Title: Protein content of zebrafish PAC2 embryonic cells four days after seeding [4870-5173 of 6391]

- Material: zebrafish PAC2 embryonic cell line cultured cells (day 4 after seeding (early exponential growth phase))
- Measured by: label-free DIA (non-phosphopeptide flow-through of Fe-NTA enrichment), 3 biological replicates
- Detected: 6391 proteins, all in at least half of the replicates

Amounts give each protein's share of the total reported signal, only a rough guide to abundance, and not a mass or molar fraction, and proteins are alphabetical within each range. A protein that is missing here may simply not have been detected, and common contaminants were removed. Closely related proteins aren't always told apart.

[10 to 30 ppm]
symbol,protein name
A0A8M1RF48,
A0A8M1RR82,
A0A8M3B1J4,
A0A8M3B6F3,
A0A8M6YVI4,
A0A8M6YW17,
A0A8M6Z1L0,
A0A8M6Z206,
A0A8M6Z298,
A0A8M6Z4P8,
A0A8M9P9A3,
A0A8M9PIH9,
A0A8M9PRS7,
A0A8M9PT57,
A0A8M9PW23,
A0A8M9Q4Q9,
aagab,Alpha- and gamma-adaptin-binding protein p34
abcb8,Mitochondrial potassium channel ATP-binding subunit
abhd17ab,palmitoyl-protein hydrolase
actr8,Actin-related protein 8
ada2a,Adenosine deaminase 2-A
adam17a,A disintegrin and metalloproteinase domain 17a
ago1,Protein argonaute-1
anapc4,Anaphase-promoting complex subunit 4
ankrd52,Serine/threonine-protein phosphatase 6 regulatory ankyrin repeat subunit C
arhgap31,Rho GTPase-activating protein 31 isoform X2
arhgef12b,Rho guanine nucleotide exchange factor (GEF) 12b
arhgef39,Rho guanine nucleotide exchange factor (GEF) 39
arl3a,ADP-ribosylation factor-like protein 3
asap2a,"Arf-GAP with SH3 domain, ANK repeat and PH domain-containing protein 2a"
atad2b,ATPase family AAA domain-containing protein 2
atg101,Autophagy-related protein 101
atp11c,Phospholipid-transporting ATPase
atp2a1,Calcium-transporting ATPase
atp8a1,P-type phospholipid transporter
atxn10,Ataxin-10
b3gnt2l,Hexosyltransferase
b4galt7,"Beta-1,4-galactosyltransferase"
bcas3,BCAS3 microtubule associated cell migration factor
bet1,BET1 homolog
bod1l1,Biorientation of chromosomes in cell division protein 1-like 1 isoform X2
btf3l4,Transcription factor BTF3
c2cd2,C2 calcium-dependent domain-containing 2
cactin,Splicing factor Cactin
calhm2.1,Calcium homeostasis modulator 2
cc2d1b,Coiled-coil and C2 domain-containing protein 1B
ccdc51,Coiled-coil domain-containing 51
cdan1,Codanin-1
cdk7,Cyclin-dependent kinase 7
cenpi,Centromere protein I
cenpo,Centromere protein O
chmp1b,Charged multivesicular body protein 1b
ckap4,Cytoskeleton-associated protein 4
clcn7,Chloride channel protein
clec16a,Protein CLEC16A isoform X2
clptm1l,Lipid scramblase CLPTM1L
clybl,"Citramalyl-CoA lyase, mitochondrial"
cnbpa,"CCHC-type zinc finger, nucleic acid binding protein a isoform X1"
cog8,Conserved oligomeric Golgi complex subunit 8
col6a1,"Collagen, type VI, alpha 1"
commd9,COMM domain-containing 9
cops7a,COP9 constitutive photomorphogenic homolog subunit 7A
coq7,"5-demethoxyubiquinone hydroxylase, mitochondrial"
coq9,Ubiquinone biosynthesis protein
cox5ba,"Cytochrome c oxidase subunit 5B, mitochondrial"
csnk2a2b,non-specific serine/threonine protein kinase
cspg5a,Chondroitin sulfate proteoglycan 5 isoform X8
cyp2aa1,Cytochrome P450 2AA1
dctn6,Dynactin subunit 6
ddr2l,Discoidin domain-containing receptor 2
ddx20,Probable ATP-dependent RNA helicase DDX20
ddx51,ATP-dependent RNA helicase DDX51
dennd5a,DENN domain-containing protein 5A isoform X1
dnajb1b,Zgc:55492
dnajc1,DnaJ homolog subfamily C member 1
dnmt3bb.1,DNA (cytosine-5-)-methyltransferase
dnttip2,Deoxynucleotidyltransferase terminal-interacting protein 2
edem1,"alpha-1,2-Mannosidase"
exoc4,Exocyst complex component Sec8
exosc1,Exosome complex component CSL4
fam20b,Glycosaminoglycan xylosylkinase
fam91a1,Protein FAM91A1
fbxo44.1,F-box only protein 44
fhip2b,FHF complex subunit HOOK-interacting protein 2B
fj81b03,Uncharacterized protein LOC445149
flrt3,Leucine-rich repeat transmembrane protein FLRT3
fmnl2a,Formin-like protein 2 isoform X5
fnbp4,Formin-binding protein 4
fndc3ba,Fibronectin type III domain containing 3Ba isoform X1
foxj3,Forkhead box J3
foxred2,FAD-dependent oxidoreductase domain-containing protein 2
fut11,GDP-fucose protein O-fucosyltransferase 4
gadd45gip1,Large ribosomal subunit protein mL64
galc,Galactocerebrosidase
ggh,folate gamma-glutamyl hydrolase
glmp,Glycosylated lysosomal membrane protein
gnb4b,"Guanine nucleotide binding protein (G protein), beta polypeptide 4b isoform X1"
gorasp1a,Golgi reassembly-stacking protein 1a isoform X1
gpn1,GPN-loop GTPase
gtf2f1,Transcription initiation factor IIF subunit alpha
gtf2f2a,General transcription factor IIF subunit 2
hccsa.1,Holocytochrome c-type synthase
heatr5a,HEAT repeat-containing protein 5A
hexa,Beta-hexosaminidase
hpse2,Inactive heparanase-2 isoform X1
hs1bp3,HCLS1-binding protein 3
hsd17b7,3-keto-steroid reductase/17-beta-hydroxysteroid dehydrogenase 7
hyi,Putative hydroxypyruvate isomerase
impdh1a,Inosine-5'-monophosphate dehydrogenase
insra,Tyrosine-protein kinase receptor
ints12,Integrator complex subunit 12
ints2,Integrator complex subunit 2
ints9,Integrator complex subunit 9
irak1,Interleukin-1 receptor-associated kinase 1
jun,Transcription factor Jun
junbb,Transcription factor JunB
kansl3,KAT8 regulatory NSL complex subunit 3
kgd4,"28S ribosomal protein S36, mitochondrial"
kif1b,plus-end-directed kinesin ATPase
kif22,Kinesin-like protein KIF22
kif2c,Kinesin-like protein
kitlga,Kit ligand
kptn,KICSTOR complex protein kaptin
larp4b,La ribonucleoprotein 4B
lclat1,Lysocardiolipin acyltransferase 1
limk2,LIM domain kinase 2
lin7b,Protein lin-7 homolog
lnpka,Endoplasmic reticulum junction formation protein lunapark-A
LOC100536045,G2/M phase-specific E3 ubiquitin-protein ligase isoform X1
LOC108181187,Uncharacterized protein isoform X4
lonp2,"Lon protease homolog 2, peroxisomal"
lpar5b,Lysophosphatidic acid receptor 5b
lpcat3,Lysophospholipid acyltransferase 5
lrr1,Leucine-rich repeat protein 1
lrrc8c,Leucine-rich repeat-containing 8 VRAC subunit C
lrrfip1a,Leucine-rich repeat (in FLII)-interacting protein 1a
luc7l,RNA-binding protein Luc7-like 1 isoform X1
marchf5,E3 ubiquitin-protein ligase MARCHF5
mars2,"Methionine--tRNA ligase, mitochondrial"
max,Protein max
mdp1,Magnesium-dependent phosphatase 1
mical1,[F-actin]-monooxygenase mical1
minpp1a,Multiple inositol polyphosphate phosphatase 1
mios,GATOR2 complex protein MIOS
mipepa,Mitochondrial intermediate peptidase
mlst8,Target of rapamycin complex subunit lst8
msmo1,Methylsterol monooxygenase 1
mtif3,Mitochondrial translational initiation factor 3
naa30,N-alpha-acetyltransferase 30
nbas,NBAS subunit of NRZ tethering complex isoform X1
ndufab1b,Acyl carrier protein
ndufb5,"NADH dehydrogenase [ubiquinone] 1 beta subcomplex subunit 5, mitochondrial"
ndufc2,NADH dehydrogenase [ubiquinone] 1 subunit C2
ndufs5,NADH dehydrogenase [ubiquinone] iron-sulfur protein 5
nelfa,Negative elongation factor A
nenf,Nenf protein
neo1a,Neogenin
nf1a,Neurofibromin
nlrc3l1,NLR family CARD domain-containing protein 3
nlrx1,NLR family member X1 isoform X2
nt5c2a,Cytosolic purine 5'-nucleotidase
nudt1,Oxidized purine nucleoside triphosphate hydrolase
nudt19,Acyl-coenzyme A diphosphatase NUDT19
nudt2,Bis(5'-nucleosyl)-tetraphosphatase [asymmetrical]
nup210,Nuclear pore membrane glycoprotein 210
nup58,Nucleoporin p58/p45 isoform X2
olah,"S-acyl fatty acid synthase thioesterase, medium chain"
orc4,Origin recognition complex subunit 4
osbpl3b,Oxysterol-binding protein
pacsin2,Protein kinase C and casein kinase substrate in neurons 2
paxip1,PAX-interacting protein 1
pcid2,PCI domain-containing protein 2
pcsk9,Proprotein convertase subtilisin/kexin type 9
pcyt1ab,choline-phosphate cytidylyltransferase
pdf,Peptide deformylase
peak1,Inactive tyrosine-protein kinase PEAK1
pfkfb4b,"6-phosphofructo-2-kinase/fructose-2, 6-bisphosphatase 4b isoform 1"
phf10,PHD finger protein 10
pigb,"GPI alpha-1,2-mannosyltransferase 3"
pip4k2aa,Phosphatidylinositol 5-phosphate 4-kinase type-2 alpha
pir,Pirin
plcl1,Phosphoinositide phospholipase C
plekha2,Si:ch211-204d2.4
plxna3,Plexin A3
plxnb1a,Plexin-B1
poc1b,POC1 centriolar protein homolog B
pon2,Paraoxonase
ppm1aa,Protein phosphatase 1A
ppp1r10,Serine/threonine-protein phosphatase 1 regulatory subunit 10
ppp4r1,Serine/threonine-protein phosphatase 4 regulatory subunit 1
ppp6r2a,"Protein phosphatase 6, regulatory subunit 2a"
ppp6r2b,"Protein phosphatase 6, regulatory subunit 2b"
pptc7b,Protein phosphatase
prss23,Serine protease
psen2,Presenilin-2
psme3ip1,PSME3-interacting protein isoform X2
ptprea,Receptor-type tyrosine-protein phosphatase epsilon
pwp1,Periodic tryptophan protein 1 homolog
rab27b,small monomeric GTPase
rab5aa,small monomeric GTPase
rabac1,PRA1 family protein
ralgps2,Ral-A exchange factor RalGPS2
rbm14b,RNA-binding protein 14
rbm7,RNA-binding protein 7
rbpms2a,"RNA-binding protein, mRNA-processing factor 2a"
reck,Reversion-inducing cysteine-rich protein with Kazal motifs
rhbdd2,Rhomboid domain-containing 2
rilp,RILP-like protein 2
rnaset2,Ribonuclease T2
rnf181,E3 ubiquitin-protein ligase RNF181
rpp25l,Ribonuclease P protein subunit p25-like protein
rufy1,RUN and FYVE domain-containing 1
scara3,Scavenger receptor class A member 3 isoform X2
scyl2,Novel protein
sdf4,45 kDa calcium-binding protein
sdr42e1,Short-chain dehydrogenase/reductase family 42E member 1
sel1l,Protein sel-1 homolog 1
selenot2,Selenoprotein T2
senp1,Sentrin-specific protease 1
setdb1b,Histone-lysine N-methyltransferase SETDB1-B
sgf29,SAGA-associated factor 29
sh3bgrl3,SH3 domain-binding glutamic acid-rich-like protein 3
shoc2,Leucine-rich repeat protein SHOC-2
si:ch1073-340j19.1,von Willebrand factor A domain-containing protein 5A isoform X2
si:ch211-107m4.1,Heterogeneous nuclear ribonucleoprotein U-like protein 2
si:ch211-113e8.5,Si:ch211-113e8.5
si:ch211-191i18.4,Si:ch211-191i18.4
si:ch211-197l9.2,Microtubule cross-linking factor 2 isoform X1
si:ch211-276i12.9,Si:ch211-276i12.9
si:ch73-22o12.1,Nectin cell adhesion molecule 3
si:dkey-163m14.2,Proteinase-activated receptor 1
si:dkey-260j18.2,Si:dkey-260j18.2 protein
slc12a7a,Solute carrier family 12 member 7 isoform X1
slc19a1,Reduced folate transporter
slc22a31,Solute carrier family 22 member 31
slc25a37,Mitoferrin-1
slc30a9,"Proton-coupled zinc antiporter SLC30A9, mitochondrial"
slc35a2,UDP-galactose translocator isoform X2
slc35d1b,Solute carrier family 35 member D1b
smarcal1,SWI/SNF-related matrix-associated actin-dependent regulator of chromatin subfamily A-like protein 1
smarcd1,SWI/SNF-related matrix-associated actin-dependent regulator of chromatin subfamily D member 1
smg9,Nonsense-mediated mRNA decay factor SMG9
snrpf,Small nuclear ribonucleoprotein F
snx29,Sorting nexin 29
spast,Spastin
spata20,Spermatogenesis-associated 20
spc24,Kinetochore protein Spc24
spryd3,SPRY domain-containing 3
srcap,Uncharacterized protein srcap isoform X3
srgap2,SLIT-ROBO Rho GTPase-activating protein 2
stag2a,Cohesin subunit SA
stard3nl,STARD3 N-terminal like
stard7,"StAR-related lipid transfer protein 7, mitochondrial"
stradb,Wu:fj77h11
sugp1,SURP and G-patch domain-containing protein 1 isoform X1
supt3h,"SPT3 homolog, SAGA and STAGA complex component"
suv39h1b,Histone-lysine N-methyltransferase
suz12b,Polycomb protein suz12-B
syne1a,Nesprin-1 isoform X1
taf5,Transcription initiation factor TFIID subunit 5
taf6,Transcription initiation factor TFIID subunit 6
tbc1d15,TBC1 domain family member 15
tcf7l1a,Transcription factor 7-like 1-A
tex2,Testis-expressed protein 2
tfb2m,rRNA adenine N(6)-methyltransferase
tlk1b,Serine/threonine-protein kinase tousled-like 1-B
tmed1b,Transmembrane emp24 domain-containing protein 1b precursor
tmem119b,Transmembrane protein 119b precursor
tmem260,Protein O-mannosyl-transferase TMEM260 isoform X2
tmem97,Transmembrane protein 97
tmf1,TATA element modulatory factor isoform X1
tmlhe,"Trimethyllysine dioxygenase, mitochondrial"
tmod4,Sk-tropomodulin
tmt1a.1,Methyltransferase like 7A
topbp1,DNA topoisomerase 2-binding protein 1
tor4a,Torsin-4A
tp53bp2a,Apoptosis-stimulating of p53 protein 2a isoform X1
tra2b,Transformer-2 protein homolog alpha
trim35-20,Tripartite motif containing 35-20 isoform 1
trmt112,Multifunctional methyltransferase subunit TRM112-like protein
trub1,Pseudouridylate synthase TRUB1
tsg101b,Tumor susceptibility 101b
tsn,Translin
ttc17,Tetratricopeptide repeat protein 17
ube3c,Ubiquitin-protein ligase E3C
uxs1,UDP-glucuronic acid decarboxylase 1
washc3,WASH complex subunit 3
wdr37,WD repeat-containing protein 37
wdr47a,WD repeat domain 47a
wdr54,WD repeat domain 54
wrn,DNA 3'-5' helicase
xirp2a,Xin actin-binding repeat-containing 2a
xylt2,Xylosyltransferase 2
yipf4,Protein YIPF4
zdhhc7,Palmitoyltransferase ZDHHC7
zer1,Protein zer-1 homolog
zfhx3b,Zinc finger homeobox protein 3
zfp36l1b,mRNA decay activator protein ZFP36
zfyve19,Abscission/NoCut checkpoint regulator
zgc:110319,"NFU1 iron-sulfur cluster scaffold homolog, mitochondrial"
zgc:165583,GTPase IMAP family member 8
zmym2,Zinc finger MYM-type protein 2 isoform X1
znf362b,Zgc:162623 protein
znf598,E3 ubiquitin-protein ligase ZNF598